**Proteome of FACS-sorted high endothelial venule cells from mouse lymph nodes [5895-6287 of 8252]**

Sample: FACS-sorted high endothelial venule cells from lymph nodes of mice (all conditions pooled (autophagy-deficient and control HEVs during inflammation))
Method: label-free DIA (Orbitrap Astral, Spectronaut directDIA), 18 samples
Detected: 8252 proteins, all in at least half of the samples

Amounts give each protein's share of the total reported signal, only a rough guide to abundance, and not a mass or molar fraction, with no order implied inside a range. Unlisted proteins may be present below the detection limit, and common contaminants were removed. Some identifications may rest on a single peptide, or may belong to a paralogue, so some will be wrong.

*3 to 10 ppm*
Abca2 ATP-binding cassette sub-family A member 2
Abitram Protein Abitram
Abtb3 Ankyrin repeat- and BTB/POZ domain-containing protein 3
Acacb Acetyl-CoA carboxylase 2
Adcy6 Adenylate cyclase type 6
Agl Glycogen debranching enzyme
Ahdc1 Transcription factor Gibbin
Ahnak2 AHNAK nucleoprotein 2
Aif1l Allograft inflammatory factor 1-like
Akr1c13 Aldo-keto reductase family 1 member C13
Akt3 RAC-gamma serine/threonine-protein kinase
Aldh1a1 Aldehyde dehydrogenase 1A1
Aldh3b1 Aldehyde dehydrogenase family 3 member B1
Amotl1 Angiomotin-like protein 1
Ankmy2 Ankyrin repeat and MYND domain-containing protein 2
Ankrd28 Serine/threonine-protein phosphatase 6 regulatory ankyrin repeat subunit A
Ankrd44 Serine/threonine-protein phosphatase 6 regulatory ankyrin repeat subunit B
Ap1g2 AP-1 complex subunit gamma-like 2
Appl2 DCC-interacting protein 13-beta
Arhgap15 Rho GTPase-activating protein 15
Arhgef18 Rho guanine nucleotide exchange factor 18
Arid5b AT-rich interactive domain-containing protein 5B
Arl14ep ARL14 effector protein
Arl2bp ADP-ribosylation factor-like protein 2-binding protein
Arl5a ADP-ribosylation factor-like protein 5A
Arl6 ADP-ribosylation factor-like protein 6
Arl6ip4 ADP-ribosylation factor-like protein 6-interacting protein 4
Armcx1 Armadillo repeat-containing X-linked protein 1
Asb6 Ankyrin repeat and SOCS box protein 6
Ascc1 Activating signal cointegrator 1 complex subunit 1
Ascc3 Activating signal cointegrator 1 complex subunit 3
Atg9a Autophagy-related protein 9A
Atp9b Probable phospholipid-transporting ATPase IIB
B3galt2 Beta-1,3-galactosyltransferase 2
B4galt7 Beta-1,4-galactosyltransferase 7
Bcl2 Apoptosis regulator Bcl-2
Bcl3 B-cell lymphoma 3 protein homolog
Bhmt Betaine--homocysteine S-methyltransferase 1
Bloc1s3 Biogenesis of lysosome-related organelles complex 1 subunit 3
Bscl2 Seipin
Btaf1 B-TFIID TATA-box binding protein associated factor 1
C4bpa C4b-binding protein
Cacul1 CDK2-associated and cullin domain-containing protein 1
Cars2 Probable cysteine--tRNA ligase, mitochondrial
Casc3 Protein CASC3
Casp2 Caspase-2
Cbr2 Carbonyl reductase [NADPH] 2
Ccdc28b Coiled-coil domain-containing protein 28B
Ccdc43 Coiled-coil domain-containing protein 43
Ccdc61 Centrosomal protein CCDC61
Ccdc71l Coiled-coil domain containing 71 like
Ccm2 Cerebral cavernous malformations protein 2 homolog
Ccnl1 Cyclin-L1
Cd300ld3 CMRF35-like molecule 3
Cdc123 Translation initiation factor eIF2 assembly protein
Cdc27 Cell division cycle protein 27 homolog
Cdh6 Cadherin-6
Cdk6 Cyclin-dependent kinase 6
Cdk7 Cyclin-dependent kinase 7
Cdyl Chromodomain Y-like protein
Cenpb Major centromere autoantigen B
Cep290 Centrosomal protein of 290 kDa
Cep63 Centrosomal protein of 63 kDa
Cers4 Ceramide synthase 4
Cfi Complement factor I
Ch25h Cholesterol 25-hydroxylase
Chmp5 Charged multivesicular body protein 5
Ciao1 Probable cytosolic iron-sulfur protein assembly protein CIAO1
Cln5 Bis(monoacylglycero)phosphate synthase CLN5
Cnn1 Calponin-1
Cnot8 CCR4-NOT transcription complex subunit 8
Cops7b COP9 signalosome complex subunit 7b
Cox4i2 Cytochrome c oxidase subunit 4 isoform 2, mitochondrial
Cpn1 Carboxypeptidase N catalytic chain
Cpt1b Carnitine O-palmitoyltransferase 1, muscle isoform
Cptp Ceramide-1-phosphate transfer protein
Cst5 Cystatin-D
Cuedc1 CUE domain-containing protein 1
Cyfip2 Cytoplasmic FMR1-interacting protein 2
Cyp2j6 Cytochrome P450 2J6
Cyp51a1 Lanosterol 14-alpha demethylase
Dcaf5 DDB1- and CUL4-associated factor 5
Ddx51 ATP-dependent RNA helicase DDX51
Decr2 Peroxisomal 2,4-dienoyl-CoA reductase [(3E)-enoyl-CoA-producing]
Dennd1a DENN domain-containing protein 1A
Dhrsx Polyprenol dehydrogenase
Dhx37 DEAH (Asp-Glu-Ala-His) box polypeptide 37
Dhx57 Putative ATP-dependent RNA helicase DHX57
Diablo Diablo IAP-binding mitochondrial protein
Dnaaf10 Dynein axonemal assembly factor 10
Dnajc14 DnaJ homolog subfamily C member 14
Dnajc30 DnaJ homolog subfamily C member 30, mitochondrial
Dnlz DNL-type zinc finger protein
Dok1 Docking protein 1
Dph5 Diphthine methyl ester synthase
Dph6 Diphthine--ammonia ligase
Dtnb Dystrobrevin beta
Dusp22 Dual specificity protein phosphatase 22
Eif2b1 Translation initiation factor eIF2B subunit alpha
Eif4ebp2 Eukaryotic translation initiation factor 4E-binding protein 2
Elac2 Zinc phosphodiesterase ELAC protein 2
Elovl5 Very long chain fatty acid elongase 5
Emsy BRCA2-interacting transcriptional repressor EMSY
Ets2 Protein C-ets-2
Extl3 Exostosin-like 3
Ezh1 Histone-lysine N-methyltransferase EZH1
Fads2 Acyl-CoA 6-desaturase
Fads3 Fatty acid desaturase 3
Faim Fas apoptotic inhibitory molecule 1
Fam120c Constitutive coactivator of PPAR-gamma-like protein 2
Fam43a Protein FAM43A
Fars2 Phenylalanine--tRNA ligase, mitochondrial
Fat4 Protocadherin Fat 4
Fcer1g High affinity immunoglobulin epsilon receptor subunit gamma
Flad1 FAD synthase
Fntb Protein farnesyltransferase subunit beta
Foxf1 Forkhead box protein F1
Foxj2 Forkhead box protein J2
Foxp4 Forkhead box protein P4
Foxred1 FAD-dependent oxidoreductase domain-containing protein 1
Fstl1 Follistatin-related protein 1
Fzd4 Frizzled-4
Gabarapl1 Gamma-aminobutyric acid receptor-associated protein-like 1
Gabpb2 GA-binding protein subunit beta-2
Ganc Neutral alpha-glucosidase C
Gatb Glutamyl-tRNA(Gln) amidotransferase subunit B, mitochondrial
Gatc Glutamyl-tRNA(Gln) amidotransferase subunit C, mitochondrial
Gga3 ADP-ribosylation factor-binding protein GGA3
Glt8d1 Glycosyltransferase 8 domain-containing protein 1
Gnai1 Guanine nucleotide-binding protein G(i) subunit alpha-1
Gnpat Dihydroxyacetone phosphate acyltransferase
Golga4 Golgin subfamily A member 4
Gpatch1 G patch domain-containing protein 1
Gpr180 Integral membrane protein GPR180
Gps2 G protein pathway suppressor 2
Gpt Alanine aminotransferase 1
Gstm7 Glutathione S-transferase Mu 7
Gtf2h2 General transcription factor IIH subunit 2
Gucy1b1 Guanylate cyclase soluble subunit beta-1
Gulo L-gulonolactone oxidase
H2-Q10 H-2 class I histocompatibility antigen, Q10 alpha chain
H2bc14/H2bc18 Histone H2B type 1-M
Haus5 HAUS augmin-like complex subunit 5
Hcfc2 Host cell factor 2
Hdac10 Polyamine deacetylase HDAC10
Hlx H2.0-like homeobox protein
Hsd17b7 3-keto-steroid reductase/17-beta-hydroxysteroid dehydrogenase 7
Hycc2 Hyccin 2
Iap IgE-binding protein
Ica1 Islet cell autoantigen 1
Idnk Probable gluconokinase
Ifi44 Interferon-induced protein 44
Ift20 Intraflagellar transport protein 20 homolog
Ighv14-2 Immunoglobulin heavy variable 14-2
Igkv12-46 Immunoglobulin kappa variable 12-46
Igkv4-63 Immunoglobulin kappa variable 4-63
Igkv8-24 Immunoglobulin kappa chain variable 8-24
Igkv8-28 Immunoglobulin kappa variable 8-28
Ikzf3 Zinc finger protein Aiolos
Il4r Interleukin-4 receptor subunit alpha
Impact Protein IMPACT
Ing1 Inhibitor of growth protein 1
Ints15 Integrator complex subunit 15
Isg20 Interferon-stimulated gene 20 kDa protein
Isoc2b Isochorismatase domain-containing protein 2B
Itgal Integrin alpha-L
Jak2 Tyrosine-protein kinase JAK2
Kank1 KN motif and ankyrin repeat domains 1
Kank4 KN motif and ankyrin repeat domain-containing protein 4
Kcnab2 Voltage-gated potassium channel subunit beta-2
Kdelr2 ER lumen protein-retaining receptor 2
Kdm1b Lysine-specific histone demethylase 1B
Klhl4 Kelch-like 4
Klhl9 Kelch-like protein 9
Knop1 Lysine-rich nucleolar protein 1
Ksr1 Kinase suppressor of Ras 1
Lamc3 Laminin subunit gamma-3
Lats2 Serine/threonine-protein kinase LATS2
Lcn2 Neutrophil gelatinase-associated lipocalin
Ldlrap1 Low density lipoprotein receptor adapter protein 1
Limk2 LIM domain kinase 2
Lpxn Leupaxin
Lrch2 Leucine-rich repeat and calponin homology domain-containing protein 2
Lrp10 Low-density lipoprotein receptor-related protein 10
Lrrc20 Leucine-rich repeat-containing protein 20
Lrrc75a Leucine-rich repeat-containing protein 75A
Ltbp2 Latent-transforming growth factor beta-binding protein 2
Mafg Transcription factor MafG
Mafk Transcription factor MafK
Magi3 Membrane-associated guanylate kinase, WW and PDZ domain-containing protein 3
Malsu1 Mitochondrial assembly of ribosomal large subunit protein 1
Man1c1 alpha-1,2-Mannosidase
Man2a2 Alpha-mannosidase 2x
Map3k6 Mitogen-activated protein kinase kinase kinase 6
Mboat7 Membrane-bound acylglycerophosphatidylinositol O-acyltransferase MBOAT7
Mcur1 Mitochondrial calcium uniporter regulator 1
Med12 Mediator of RNA polymerase II transcription subunit 12
Med15 Mediator of RNA polymerase II transcription subunit 15
Med19 Mediator of RNA polymerase II transcription subunit 19
Med6 Mediator of RNA polymerase II transcription subunit 6
Mettl14 N(6)-adenosine-methyltransferase non-catalytic subunit METTL14
Mfap4 Microfibril-associated glycoprotein 4
Mgat4b Alpha-1,3-mannosyl-glycoprotein 4-beta-N-acetylglucosaminyltransferase B
Mgrn1 E3 ubiquitin-protein ligase MGRN1
Mical3 [F-actin]-monooxygenase MICAL3
Mindy3 Ubiquitin carboxyl-terminal hydrolase MINDY-3
Mitd1 MIT domain-containing protein 1
Mpdz Multiple PDZ domain protein
Mppe1 Metallophosphoesterase 1
Mpv17 Mitochondrial inner membrane protein Mpv17
Mrpl30 Large ribosomal subunit protein uL30m
Mrpl35 Large ribosomal subunit protein bL35m
Mrpl54 Large ribosomal subunit protein mL54
Mrps18c Small ribosomal subunit protein bS18m
Mtg1 Mitochondrial ribosome-associated GTPase 1
Mtif3 Translation initiation factor IF-3, mitochondrial
Mtmr1 Phosphatidylinositol-3-phosphate phosphatase MTMR1
Mtmr10 Myotubularin-related protein 10
Mxra8 Matrix remodeling-associated protein 8
Myh4 Myosin-4
Mzt2 Mitotic-spindle organizing protein 2
Naa12 N-terminal amino-acid N(alpha)-acetyltransferase NatA
Naa30 N-alpha-acetyltransferase 30
Naa38 N-alpha-acetyltransferase 38, NatC auxiliary subunit
Naa40 N-alpha-acetyltransferase 40
Nadk2 NAD kinase 2, mitochondrial
Nat2 Arylamine N-acetyltransferase 2
Ncdn Neurochondrin
Ncoa3 Nuclear receptor coactivator 3
Ndufaf4 NADH dehydrogenase [ubiquinone] 1 alpha subcomplex assembly factor 4
Neu3 Sialidase-3
Nip7 60S ribosome subunit biogenesis protein NIP7 homolog
Nipal3 NIPA-like protein 3
Nme7 Nucleoside diphosphate kinase homolog 7
Nol12 Nucleolar protein 12
Nol4l Nucleolar protein 4-like
Nr2c2ap Nuclear receptor 2C2-associated protein
Nrros Transforming growth factor beta activator LRRC33
Nsrp1 Nuclear speckle splicing regulatory protein 1
Ntaq1 Protein N-terminal glutamine amidohydrolase
Nudt19 Acyl-coenzyme A diphosphatase NUDT19
Ovca2 Esterase OVCA2
P4ha2 Prolyl 4-hydroxylase subunit alpha-2
Padi2 Protein-arginine deiminase type-2
Pak4 Serine/threonine-protein kinase PAK 4
Pank2 Pantothenate kinase 2, mitochondrial
Pbxip1 Pre-B-cell leukemia transcription factor-interacting protein 1
Pcdhgc3 Protocadherin gamma C3
Pdlim2 PDZ and LIM domain protein 2
Pet117 Protein PET117 homolog, mitochondrial
Pex3 Peroxisomal biogenesis factor 3
Pgm2l1 Glucose 1,6-bisphosphate synthase
Phf8 Histone lysine demethylase PHF8
Phykpl 5-phosphohydroxy-L-lysine phospho-lyase
Pigx GPI alpha-1,4-mannosyltransferase I, stabilizing subunit
Plaur Urokinase plasminogen activator surface receptor
Plin1 Perilipin-1
Plpp5 Phospholipid phosphatase 5
Pole4 DNA polymerase epsilon subunit 4
Ppp1r12b Protein phosphatase 1 regulatory subunit 12B
Ppp1r14a Protein phosphatase 1 regulatory subunit 14A
Ppp1r14b Protein phosphatase 1 regulatory subunit 14B
Prim2 DNA primase large subunit
Prodh Proline dehydrogenase 1, mitochondrial
Prorsd1 Prolyl-tRNA synthetase associated domain-containing protein 1
Psen1 Presenilin-1
Psmb5 Proteasome subunit beta type-5
Pter N-acetyltaurine hydrolase
Ptpmt1 Phosphatidylglycerophosphatase and protein-tyrosine phosphatase 1
Q8K207 Uncharacterized protein C1orf21 homolog
Qrsl1 Glutamyl-tRNA(Gln) amidotransferase subunit A, mitochondrial
Rbks Ribokinase
Rgl1 Ral guanine nucleotide dissociation stimulator-like 1
Rgl3 Ral guanine nucleotide dissociation stimulator-like 3
Rgs19 Regulator of G-protein signaling 19
Rint1 RAD50-interacting protein 1
Rmdn2 Regulator of microtubule dynamics protein 2
Rnaseh1 Ribonuclease H1
Rnaseh2a Ribonuclease H2 subunit A
Rnf123 E3 ubiquitin-protein ligase RNF123
Rnf181 E3 ubiquitin-protein ligase RNF181
Rnf214 RING finger protein 214
Rnf220 E3 ubiquitin-protein ligase Rnf220
rp9 Retinitis pigmentosa 9 protein homolog
Rpap3 RNA polymerase II-associated protein 3
Rps6kb1 Ribosomal protein S6 kinase beta-1
Saraf Store-operated calcium entry-associated regulatory factor
Sash1 SAM and SH3 domain-containing protein 1
Sav1 Protein salvador homolog 1
Scai Protein SCAI
Sdhaf2 Succinate dehydrogenase assembly factor 2, mitochondrial
Sec14l2 SEC14-like protein 2
Selenow Selenoprotein W
Senp1 Sentrin-specific protease 1
Serinc1 Serine incorporator 1
Sgk3 Serine/threonine-protein kinase Sgk3
Slc10a6 Sodium-dependent organic anion transporter
Slc22a3 Solute carrier family 22 member 3
Slc25a15 Mitochondrial ornithine transporter 1
Slc25a32 Solute carrier family 25 member 32
Slc25a46 Mitochondrial outer membrane protein SLC25A46
Slc4a2 Anion exchange protein 2
Slc4a7 Sodium bicarbonate cotransporter 3
Slc7a5 Large neutral amino acids transporter small subunit 1
Slfn9 Schlafen family member 9
Slx9 Ribosome biogenesis protein SLX9 homolog
Smc2 Structural maintenance of chromosomes protein 2
Smtn Smoothelin
Sntb1 Beta-1-syntrophin
Snx11 Sorting nexin-11
Snx7 Sorting nexin-7
Sort1 Sortilin
Sp140 Sp140 nuclear body protein
Spast Spastin
Spindoc Spindlin interactor and repressor of chromatin-binding protein
Stk38l Serine/threonine-protein kinase 38-like
Ston1 Stonin-1
Suz12 Polycomb protein Suz12
Taf11 Transcription initiation factor TFIID subunit 11
Taf15 TAF15 RNA polymerase II, TATA box binding protein (TBP)-associated factor
Tbc1d1 TBC1 domain family member 1
Tbc1d8b TBC1 domain family member 8B
Tbl1xr1 F-box-like/WD repeat-containing protein TBL1XR1
Tcf20 Transcription factor 20
Tcf25 Ribosome quality control complex subunit TCF25
Tdrd3 Tudor domain-containing protein 3
Tgfbr3 Transforming growth factor beta receptor type 3
Themis Protein THEMIS
Thtpa Thiamine-triphosphatase
Timd4 T-cell immunoglobulin and mucin domain-containing protein 4
Timp3 Metalloproteinase inhibitor 3
Tk2 Thymidine kinase 2, mitochondrial
Tma16 Translation machinery-associated protein 16
Tmed8 Protein TMED8
Tmem115 Transmembrane protein 115
Tmem120b Transmembrane protein 120B
Tmem177 Transmembrane protein 177
Tmem230 Transmembrane protein 230
Tmem59 Transmembrane protein 59
Tmub1 Transmembrane and ubiquitin-like domain-containing protein 1
Tnc Tenascin
Tnnc2 Troponin C, skeletal muscle
Tnrc6b Trinucleotide repeat-containing gene 6B protein
Tpcn1 Two pore calcium channel protein 1
Tram2 Translocating chain-associated membrane protein 2
Trappc9 Trafficking protein particle complex subunit 9
Trim33 E3 ubiquitin-protein ligase TRIM33
Trip6 Thyroid receptor-interacting protein 6
Trmu Mitochondrial tRNA-specific 2-thiouridylase 1
Tsc22d4 TSC22 domain family protein 4
Ttc33 Tetratricopeptide repeat protein 33
Ttc39b Tetratricopeptide repeat protein 39B
Ttc4 Tetratricopeptide repeat protein 4
Ttc9c Tetratricopeptide repeat protein 9C
Ttyh3 Protein tweety homolog 3
Tubgcp4 Gamma-tubulin complex component 4
Twsg1 Twisted gastrulation protein homolog 1
Txndc11 Thioredoxin domain-containing protein 11
Tyk2 Non-receptor tyrosine-protein kinase TYK2
Tyw1 S-adenosyl-L-methionine-dependent tRNA 4-demethylwyosine synthase TYW1
U2af1l4 Splicing factor U2AF 26 kDa subunit
Ubac1 Ubiquitin-associated domain-containing protein 1
Ubr3 E3 ubiquitin-protein ligase UBR3
Uck2 Uridine-cytidine kinase 2
Ugcg Ceramide glucosyltransferase
Upf3b UPF3 regulator of nonsense transcripts homolog B (yeast)
Uqcc1 Ubiquinol-cytochrome c reductase complex assembly factor 1
Uxt Protein UXT
Vangl2 Vang-like protein 2
Vav2 Guanine nucleotide exchange factor VAV2
Vmn1r214 Vomeronasal type-1 receptor
Wdr44 WD repeat-containing protein 44
Wdr70 WD repeat-containing protein 70
Wwtr1 WW domain-containing transcription regulator protein 1
Xrcc4 DNA repair protein XRCC4
Xylt2 Xylosyltransferase 2
Yaf2 YY1-associated factor 2
Yju2 Splicing factor YJU2
Zbtb11 Zinc finger and BTB domain-containing protein 11
Zbtb2 Zinc finger and BTB domain containing 2
Zcchc24 Zinc finger CCHC domain-containing protein 24
Zcrb1 Zinc finger CCHC-type and RNA-binding motif-containing protein 1
Zdhhc5 Palmitoyltransferase ZDHHC5
Zfp37 Zinc finger protein 37
Zfp606 Zinc finger protein 606
Zfp869 Zinc finger protein 869
Zfyve19 Abscission/NoCut checkpoint regulator
Zhx3 Zinc fingers and homeoboxes protein 3
Znf521 Zinc finger protein 521
Znf598 E3 ubiquitin-protein ligase ZNF598
Znf771 Zinc finger protein 771
Znrf1 E3 ubiquitin-protein ligase ZNRF1
Zyg11b Protein zyg-11 homolog B